Prefoldin subunit 1 (PFDN1) in Homo sapiens (entries 1 to 283 of 849)

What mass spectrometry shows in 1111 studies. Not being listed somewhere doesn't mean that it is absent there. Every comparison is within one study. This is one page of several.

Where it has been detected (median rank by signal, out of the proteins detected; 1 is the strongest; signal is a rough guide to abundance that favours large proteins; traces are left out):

LPS141 cells | no. 440 of 6600 (1 study)
teratoma | no. 340 of 3400 (1 study)
Flp-In 293 cells | no. 520 of 7700 (1 study)
Mast97 cells | no. 580 of 8700 (1 study)
MAST109 cells | no. 580 of 8700 (1 study)
telencephalic organoids | no. 480 of 5900 (1 study)
KCNR cells | no. 600 of 8700 (1 study)
prostate tumor orthograft (Homo sapiens with Mus musculus) | no. 360 of 3000 (1 study)
MFM223 and MDA-MB-231 cells | no. 550 of 6900 (1 study)
SEM cells | no. 600 of 8100 (1 study)
double-positive cells | no. 520 of 5800 (1 study)
OCI cells | no. 370 of 2900 (1 study)
HEK293 Flp-In cells | no. 640 of 8400 (1 study)
hESC-derived organoids | no. 600 of 7200 (1 study)
neurons | no. 560 of 5800 (1 study)
VL-17A cells | no. 580 of 6100 (1 study)
OVCAR-3 cells | no. 650 of 7300 (3 studies, 620 to 3900)
SK-MEL-2 cells | no. 650 of 6600 (1 study)
stem cell-derived islets | no. 550 of 4700 (1 study)
MD55A3 cells | no. 710 of 7700 (1 study)
NT2 cells | no. 640 of 6100 (2 studies, 280 to 990)
T-ALL cells | no. 710 of 7500 (1 study)
iPSC-derived dopaminergic neurons | no. 780 of 8800 (1 study)
HMEC-1 cells | no. 490 of 3300 (1 study)
U1 cells (Homo sapiens with Human immunodeficiency virus 1) | no. 710 of 6400 (1 study)
melanoma tumor | no. 470 of 2700 (1 study)
QBI-293 cells | no. 780 of 7000 (1 study)
brain endothelial cells | no. 870 of 8500 (1 study)
cardiac endothelial cells | no. 880 of 8400 (1 study)
striatum | no. 280 of 840 (1 study)
transplanted colon organoids | no. 660 of 4700 (1 study)
CHME3 cells | no. 600 of 3800 (1 study)
SK-N-BE(2)-C cells | no. 660 of 4700 (1 study)
dorsal subventricular zone | no. 280 of 770 (1 study)
143B cells | no. 680 of 4500 (1 study)
Jurkat cells | no. 720 of 5000 (18 studies, middle half 510 to 1100)
iPSC-derived midbrain progenitor cells | no. 830 of 6700 (1 study)
B-ALL cells | no. 430 of 1800 (1 study)
medial ganglionic eminence | no. 280 of 760 (1 study)
subplate | no. 300 of 830 (1 study)
SK-OV-3 cells | no. 660 of 3900 (5 studies, 190 to 1500)
neural progenitor cells | no. 860 of 6500 (4 studies, 740 to 970)
T-REx-293 cells | no. 900 of 7100 (2 studies, 770 to 1000)
A375R cells | no. 810 of 5600 (1 study)
WM239A cells | no. 920 of 7200 (1 study)
lateral ganglionic eminence | no. 300 of 770 (1 study)
Merkel cell carcinoma xenograft tumor (Homo sapiens with Mus musculus) | no. 1100 of 11000 (1 study)
HUVEC | no. 890 of 6500 (5 studies, 710 to 1900)
A1847 cells | no. 740 of 4400 (1 study)
HCC1937 cells | no. 710 of 4100 (1 study)
soleus muscle | no. 850 of 5800 (1 study)
liver endothelial cells | no. 1000 of 8400 (1 study)
hTERT RPE-1 cells | no. 960 of 7100 (3 studies, 710 to 3400)
differentiated neural progenitor cells | no. 890 of 5900 (1 study)
prostate | no. 800 of 4700 (2 studies, 330 to 1300)
OPM-2 cells | no. 1000 of 8100 (1 study)
reticulocytes | no. 400 of 1200 (1 study)
kidney endothelial cells | no. 1100 of 8500 (1 study)
leukemic stem/progenitor cells | no. 1000 of 7800 (1 study)
lung endothelial cells | no. 1100 of 8500 (1 study)
colon cancer cells | no. 930 of 6100 (1 study)
SKOV3-IP1 cells | no. 950 of 6300 (1 study)
MV4-11 cells | no. 960 of 6300 (6 studies, 430 to 1600)
HUVEC-CS cells | no. 930 of 5900 (1 study)
mobilized peripheral blood CD34+ cells | no. 1100 of 8300 (1 study)
lymphoma cell lines | no. 1200 of 9100 (1 study)
BEAS-2B cells | no. 870 of 5100 (2 studies, 790 to 960)
SUM159PT cells | no. 920 of 5600 (5 studies, 340 to 2400)
aortic endothelial cells | no. 960 of 6100 (2 studies, 670 to 1300)
ES-2 cells | no. 860 of 4800 (1 study)
SH-SY5Y cells | no. 1100 of 7300 (14 studies, middle half 1000 to 1500)
endothelial colony forming cells | no. 1100 of 8300 (1 study)
blood outgrowth endothelial cells | no. 1100 of 8300 (1 study)
IMR-90 cells | no. 1100 of 7500 (1 study)
skin organoid epidermis | no. 1100 of 7100 (1 study)
cerebellar white matter | no. 380 of 890 (1 study)
UM-UC-3 cells | no. 910 of 5200 (1 study)
dermal microvascular endothelial cells | no. 1000 of 6700 (2 studies, 760 to 1300)
spinal cord | no. 370 of 820 (1 study)
BeWo b30 cells | no. 820 of 4000 (1 study)
HGEK-16 gingival keratinocytes (Homo sapiens with Aggregatibacter actinomycetemcomitans) | no. 750 of 3300 (1 study)
PANC-1 and stellate cell co-culture | no. 610 of 2200 (1 study)
H1299 cells | no. 1100 of 7300 (3 studies, 640 to 1800)
HGEK-16 gingival keratinocytes (Homo sapiens with Aggregatibacter aphrophilus) | no. 760 of 3300 (1 study)
umbilical vein endothelial cells | no. 850 of 4100 (6 studies, 750 to 2000)
JHOC-5 cells | no. 1100 of 6900 (2 studies, 940 to 1300)
LP-1 cells | no. 1200 of 8100 (1 study)
blastocyst | no. 1000 of 5800 (1 study)
2-cell embryo | no. 1000 of 6100 (1 study)
DU145 cells | no. 1100 of 6200 (2 studies, 760 to 1400)
H9 embryonic stem cells | no. 910 of 4600 (1 study)
MOLM-13 cells | no. 1200 of 7600 (2 studies, 980 to 1400)
CD4+ T cells | no. 1200 of 7700 (3 studies, 1200 to 3000)
DAOY cells | no. 1100 of 5900 (2 studies, 970 to 1100)
EA.hy926 cells | no. 1200 of 7900 (2 studies, 870 to 1600)
iPSC-derived cardiomyocyte differentiation culture | no. 900 of 4400 (1 study)
H1792 cells | no. 740 of 2900 (1 study)
white matter | no. 830 of 3600 (3 studies, 830 to 3600)
neural retina | no. 400 of 810 (1 study)
intrahepatic cholangiocarcinoma cell lines | no. 720 of 2700 (1 study)
microglia | no. 1200 of 7200 (1 study)
THP-1 cells (Homo sapiens with Mycobacterium marinum) | no. 780 of 3100 (1 study)
Panc-1 cells | no. 1100 of 5600 (8 studies, middle half 900 to 1200)
iPSC-derived midbrain dopaminergic neurons | no. 1200 of 6800 (2 studies, 750 to 1600)
Mono-Mac-6 cells | no. 1100 of 6000 (1 study)
HGEK-16 gingival keratinocytes | no. 800 of 3100 (1 study)
vertebra | no. 1100 of 5700 (1 study)
U251 cells | no. 1100 of 5400 (3 studies, 570 to 1500)
Ewing sarcoma cells | no. 1300 of 7300 (1 study)
MelJuSo cells | no. 1200 of 6700 (1 study)
red blood cells | no. 410 of 760 (1 study)
iPSC-derived astrocytes (Homo sapiens with JC polyomavirus) | no. 1300 of 7600 (1 study)
gingival fibroblasts (Homo sapiens with Human alphaherpesvirus 1) | no. 1100 of 5200 (1 study)
MM6 cells | no. 1200 of 5900 (1 study)
SW1990 cells | no. 1300 of 7000 (1 study)
bone marrow reticulocytes | no. 630 of 1700 (1 study)
alveolar type 2 epithelial cells | no. 770 of 2600 (1 study)
HGEK-16 gingival keratinocytes (Homo sapiens with Aggregatibacter aphrophilus with Aggregatibacter actinomycetemcomitans) | no. 880 of 3300 (1 study)
SNU-423 cells | no. 1200 of 6600 (1 study)
HT-29 cells | no. 1300 of 7100 (6 studies, 580 to 2400)
A431 cells | no. 1200 of 6200 (4 studies, 690 to 5100)
PL-21 cells | no. 1200 of 5700 (1 study)
SIG-M5 cells | no. 1200 of 5800 (1 study)
PLB-985 cells | no. 1200 of 5900 (1 study)
HPNE cells | no. 1100 of 4900 (1 study)
HEL cells | no. 1200 of 5500 (1 study)
prostate cancer cells | no. 1300 of 7100 (3 studies, 600 to 3300)
PC-3 cells | no. 1300 of 6400 (7 studies, 790 to 2400)
OMM2.5 cells | no. 910 of 3400 (1 study)
melanoma | no. 1300 of 7300 (3 studies, 1100 to 2400)
H441 cells | no. 1400 of 7600 (3 studies, 780 to 3900)
pelvis | no. 1200 of 5400 (1 study)
AMO-1 cells | no. 1000 of 3900 (2 studies, 450 to 1500)
KMS-34 cells | no. 1100 of 4700 (1 study)
occipital cortex | no. 990 of 3800 (1 study)
substantia nigra | no. 1100 of 4800 (3 studies, 1100 to 1500)
SeAx cells | no. 950 of 3500 (1 study)
HEK293 cells | no. 1200 of 6000 (47 studies, middle half 850 to 1900)
bone marrow mesenchymal stem cells | no. 1000 of 4000 (3 studies, 980 to 2100)
SK-N-BE(2) cells | no. 1300 of 6600 (2 studies, 400 to 2200)
H460 cells | no. 1100 of 4800 (2 studies, 800 to 1400)
pluripotent stem cell-derived neurons | no. 1000 of 4100 (1 study)
stratum corneum | no. 970 of 3500 (1 study)
U2OS cells | no. 1300 of 5900 (16 studies, middle half 880 to 1600)
parietal cortex | no. 990 of 3700 (1 study)
iPSC-derived myoblasts | no. 1200 of 5700 (1 study)
SUP-T1 cells | no. 850 of 2700 (2 studies, 740 to 970)
prefrontal cortex | no. 1200 of 5100 (2 studies, 770 to 1600)
dermal fibroblasts | no. 1200 of 5300 (8 studies, middle half 910 to 1600)
EBC-1 cells | no. 1200 of 5000 (2 studies, 900 to 1400)
skeletal muscle fibers | no. 820 of 2400 (3 studies, 480 to 1800)
OVSAHO cells | no. 1200 of 5000 (1 study)
A2780 cells | no. 1300 of 6100 (4 studies, 1100 to 1300)
HAP1 cells | no. 1400 of 7000 (10 studies, middle half 1100 to 2300)
MM.1S cells | no. 1200 of 5600 (8 studies, middle half 820 to 1500)
colon organoids | no. 1400 of 7500 (1 study)
THP-1 macrophages | no. 1200 of 4800 (10 studies, middle half 990 to 1500)
heart | no. 880 of 2800 (5 studies, 590 to 2100)
H1975 cells | no. 920 of 3000 (1 study)
THP-1 cells | no. 1200 of 5500 (14 studies, middle half 760 to 1600)
C1R cells | no. 800 of 2200 (1 study)
EOL-1 cells | no. 1300 of 5900 (1 study)
cholangiocytes | no. 1500 of 7500 (1 study)
RMG-1 cells | no. 860 of 2500 (1 study)
A549-ACE2 cells (Homo sapiens with Severe acute respiratory syndrome-related coronavirus) | no. 1300 of 5700 (1 study)
SD-1 cells | no. 1300 of 5700 (1 study)
T cells | no. 990 of 3300 (4 studies, 340 to 1400)
MOLT-4 cells | no. 1300 of 5600 (2 studies, 950 to 1600)
cerebral organoids | no. 1400 of 6100 (7 studies, 740 to 1800)
iPSC-derived cardiomyocytes | no. 1400 of 6200 (5 studies, 920 to 1700)
K562 cells | no. 1300 of 6000 (18 studies, middle half 1000 to 2300)
A549-ACE2 cells | no. 1300 of 5700 (3 studies, 1200 to 3600)
kidney tubules | no. 1200 of 5000 (1 study)
OCI-AML5 cells | no. 1300 of 5900 (1 study)
blood platelets | no. 990 of 3200 (3 studies, 960 to 1900)
pancreatic ductal adenocarcinoma xenograft (Homo sapiens with Mus musculus) | no. 920 of 2800 (1 study)
coronary artery endothelial cells | no. 1100 of 3900 (4 studies, 740 to 1600)
right atrium | no. 1300 of 5200 (2 studies, 1100 to 1500)
HL-60 cells | no. 1300 of 5400 (5 studies, 550 to 2000)
luminal progenitor cells | no. 1300 of 5800 (1 study)
HEK293A cells | no. 1200 of 4400 (1 study)
mammary xenograft tumor (Homo sapiens with Mus musculus) | no. 1600 of 8100 (1 study)
NCI-H23 cells | no. 1300 of 5400 (2 studies, 1100 to 1600)
RPMI-8226 cells | no. 1400 of 6200 (2 studies, 1100 to 1700)
epidermis of skin equivalent | no. 1100 of 3700 (1 study)
N/TERT keratinocytes | no. 1200 of 4700 (1 study)
BJ-5ta cells | no. 1400 of 6400 (1 study)
TT cells | no. 1600 of 8100 (1 study)
frontal cortex | no. 1100 of 3700 (5 studies, 760 to 1900)
LX-2 cells | no. 1500 of 7300 (2 studies, 1200 to 1900)
germinal vesicle oocytes | no. 1400 of 6000 (1 study)
hippocampus | no. 1200 of 4100 (3 studies, 1000 to 2300)
T2 cells | no. 1200 of 4700 (1 study)
U-87 MG cells | no. 1300 of 5200 (4 studies, 460 to 1500)
head and neck squamous cell carcinoma tumor | no. 1700 of 9200 (1 study)
A549-ACE2 cells (Homo sapiens with Severe acute respiratory syndrome coronavirus 2) | no. 1400 of 5700 (3 studies, 1300 to 3600)
MIA PaCa-2 cells | no. 1300 of 5200 (12 studies, middle half 1200 to 2500)
THP-1 macrophages (Homo sapiens with Vaccinia virus) | no. 1600 of 7200 (1 study)
OCI-AML3 cells | no. 1200 of 4300 (3 studies, 1100 to 2100)
renal proximal tubular epithelial cells | no. 1500 of 6400 (1 study)
mesangial cells | no. 1500 of 6800 (1 study)
pelvis bone marrow | no. 1400 of 5500 (1 study)
HaCaT cells (Homo sapiens with Human alphaherpesvirus 1) | no. 1400 of 5800 (1 study)
skull | no. 1200 of 4200 (2 studies, 1100 to 1300)
RS4;11 cells | no. 1400 of 5800 (1 study)
A375 cells | no. 1400 of 5900 (14 studies, middle half 1100 to 2200)
U937 cells | no. 1400 of 5400 (6 studies, 870 to 2000)
iPSC-derived neuronal cells | no. 1600 of 7600 (1 study)
ECRF24 cells | no. 1100 of 3300 (1 study)
medulloblastoma tumor | no. 1700 of 8300 (1 study)
SK-N-SH cells (Homo sapiens with Severe acute respiratory syndrome coronavirus 2) | no. 1300 of 4600 (1 study)
left ventricle | no. 1300 of 5000 (5 studies, 1200 to 3600)
neuroblastoma cells | no. 1200 of 3800 (1 study)
kidney organoids | no. 1100 of 3500 (1 study)
786-O cells | no. 870 of 2200 (1 study)
testicular peritubular cells | no. 950 of 2600 (2 studies, 750 to 1100)
COR-L24 cells | no. 1700 of 8500 (1 study)
SK-BR-3 cells | no. 1400 of 5600 (3 studies, 380 to 2100)
cardiac organoids | no. 1400 of 5200 (2 studies, 890 to 1800)
UT-7 cells | no. 1400 of 5900 (1 study)
HEK293T cells | no. 1400 of 5500 (39 studies, middle half 800 to 2100)
glioblastoma cells | no. 1600 of 6800 (4 studies, 1200 to 2000)
KURAMOCHI cells | no. 1300 of 5100 (1 study)
rectal cancer | no. 1200 of 4000 (1 study)
exocrine pancreas | no. 1400 of 5800 (2 studies, 1100 to 1800)
cortical neurons | no. 880 of 2200 (1 study)
MCF10A cells | no. 1500 of 6000 (8 studies, middle half 1100 to 2100)
OCI-AML2 cells | no. 1400 of 5200 (2 studies)
RD cells | no. 1700 of 7700 (2 studies, 1100 to 2300)
SNU-C5 cells (Homo sapiens with Escherichia coli) | no. 1800 of 9100 (1 study)
activated CD4+ T cells | no. 1100 of 3400 (1 study)
olfactory neuroepithelial cells | no. 1000 of 2900 (1 study)
AGS cells | no. 1400 of 5300 (3 studies, 1300 to 1600)
bone marrow mesenchymal progenitor cells | no. 1100 of 3500 (1 study)
pluripotent stem cells | no. 1400 of 5600 (1 study)
AC16 cells | no. 1500 of 6500 (2 studies, 1100 to 2000)
LN-18 cells | no. 910 of 2300 (1 study)
NB1 cells | no. 1800 of 8300 (2 studies, 780 to 2700)
NB4 cells | no. 1300 of 4900 (2 studies, 1300 to 1400)
LNCaP cells | no. 1500 of 6000 (3 studies, 1200 to 2000)
SiHa cells (Homo sapiens with Human papillomavirus type 16) | no. 1200 of 3900 (1 study)
NCI-H1650 cells | no. 1100 of 3300 (1 study)
Calu-3 cells (Homo sapiens with Severe acute respiratory syndrome coronavirus 2) | no. 1700 of 7400 (3 studies, 1500 to 3600)
MDA-MB-231 cells | no. 1300 of 4300 (34 studies, middle half 910 to 1700)
ME-1 cells | no. 1500 of 5800 (1 study)
HBEC3-KT cells | no. 1300 of 4600 (1 study)
astrocytes | no. 1200 of 4000 (3 studies, 1200 to 3100)
SNU-C5 cells | no. 1700 of 8000 (1 study)
ML-2 cells | no. 1500 of 5800 (1 study)
keratinocytes | no. 1300 of 4200 (5 studies, 800 to 2300)
skin fibroblasts | no. 1300 of 4500 (6 studies, 720 to 1900)
skin-derived mast cells | no. 1200 of 4100 (1 study)
left atrium | no. 1400 of 5300 (1 study)
brainstem organoids | no. 1100 of 3000 (1 study)
renal proximal tubular epithelial cells (Homo sapiens with BK polyomavirus) | no. 1600 of 6400 (1 study)
PSN1 cells | no. 1900 of 8900 (1 study)
induced regulatory T cells | no. 1200 of 3500 (1 study)
pancreatic tumor | no. 1800 of 8200 (2 studies, 760 to 2800)
DLD-1 cells | no. 1300 of 4200 (8 studies, middle half 1000 to 1500)
brain organoids (Homo sapiens with Oropouche virus) | no. 1400 of 5200 (1 study)
medulloblastoma | no. 1700 of 7700 (2 studies, 1600 to 1800)
interventricular septum | no. 1500 of 5400 (1 study)
adrenal gland | no. 1700 of 6900 (2 studies, 1500 to 1800)
T24 cells | no. 1300 of 4400 (4 studies, 39 to 2400)
embryoid bodies | no. 1700 of 7200 (1 study)
BT-20 cells | no. 1600 of 6000 (2 studies, 730 to 2400)
Caki-2 cells | no. 1100 of 3300 (1 study)
KARPAS-45 cells | no. 1200 of 3400 (1 study)
SW1463 cells | no. 1900 of 8600 (1 study)
Kasumi-1 cells | no. 1300 of 4500 (3 studies, 960 to 1400)
myoblasts | no. 1200 of 3400 (1 study)
HPDE cells | no. 1000 of 2500 (1 study)
CaOV3 cells | no. 1400 of 5000 (1 study)
synovial fibroblasts | no. 1300 of 4100 (2 studies, 480 to 2100)
NIH:OVCAR-3 cells | no. 1400 of 4900 (1 study)
RPTEC/TERT1 cells | no. 1200 of 3300 (2 studies, 1100 to 1200)
MEG-01 cells | no. 1700 of 7300 (2 studies, 1000 to 2400)
HK-2 cells (Homo sapiens with Severe acute respiratory syndrome coronavirus 2) | no. 1300 of 4300 (1 study)
cerebellar cortex | no. 680 of 1100 (2 studies, 370 to 1000)
Hep3B2.1-7 cells | no. 1600 of 6600 (1 study)
CCRF-CEM cells | no. 1200 of 3600 (1 study)
HPAF-II cells | no. 1100 of 2700 (3 studies, 660 to 1200)
induced pluripotent stem cells | no. 1700 of 7000 (16 studies, middle half 1200 to 2100)